# Saccharomyces cerevisiae ASF1 (Histone chaperone ASF1)

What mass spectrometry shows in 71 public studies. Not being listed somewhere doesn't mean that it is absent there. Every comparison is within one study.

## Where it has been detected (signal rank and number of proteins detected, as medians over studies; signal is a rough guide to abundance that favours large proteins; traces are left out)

cultured cells | no. 1300 of 3300 (65 studies, middle half 1100 to 1500)
meiotic cells | no. 1200 of 2600 (1 study)
colonies | no. 1300 of 2500 (1 study)

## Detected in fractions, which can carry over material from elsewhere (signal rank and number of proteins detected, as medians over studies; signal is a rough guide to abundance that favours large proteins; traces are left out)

cultured cells, soluble fraction | no. 700 of 2700 (1 study)
cultured cells, cytosol | no. 760 of 2600 (1 study)

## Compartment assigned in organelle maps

nucleus | yeast cells

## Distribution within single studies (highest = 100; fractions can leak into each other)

fractions of cultured cells: 50 kDa filter retentate 100, 100 kDa filter retentate 88, 30 kDa filter retentate 42
fractions of cultured cells: cytosol 100, 3,000 g pellet 24, 1,000 g pellet 24, 24,000 g pellet 20, down to 78,000 g pellet 7

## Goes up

Saccharomyces cerevisiae P1 strain colonies grown 4 days on GMA medium; whi2 deletion vs wild type: 1.7× (n=3)
Saccharomyces cerevisiae P1 strain colonies grown 4 days on GMA medium; psr1 psr2 double deletion vs wild type: 2.1× (n=3)
Saccharomyces cerevisiae chemostat cultures at dilution rate 0.2 per hour; nitrogen limitation (C/N 50) vs carbon limitation: 1.8× (n=2)
BY4741 yeast cells; NatA knockout vs wild type, both grown on glycerol: 1.8× (n=3)
clarified lysate of Saccharomyces cerevisiae BY4742 cells from log-phase culture; desiccated and rehydrated soluble fraction vs total lysate: 1.7× (n=3)

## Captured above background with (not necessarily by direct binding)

anti-GFP pull-downs from Saccharomyces cerevisiae cells expressing GFP or GFP-Sgt1; GFP-Sgt1 pull-down vs GFP alone, at 30 °C: 3.6× (n=4)
anti-GFP pull-downs from Saccharomyces cerevisiae cells expressing GFP or GFP-Sgt1; GFP-Sgt1 pull-down vs GFP alone, after heat shock at 42 °C for 30 min: 2.8× (n=4)

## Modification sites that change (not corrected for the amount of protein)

T265 phosphorylation (P32447): Saccharomyces cerevisiae cells grown in SD medium; 8 days of starvation vs exponential growth, both untreated: 2.9× higher (n=3)
T265 phosphorylation (P32447): Saccharomyces cerevisiae cells grown in SD medium; heat shock vs exponential growth, both untreated: 8.3× higher (n=3)
T270 phosphorylation (P32447): Saccharomyces cerevisiae cells grown in SD medium; 8 days of starvation vs exponential growth, both untreated: 6.8× higher (n=3)
T270 phosphorylation (P32447): Saccharomyces cerevisiae BY4741 cells; starvation vs exponential growth: 6.2× higher (n=2)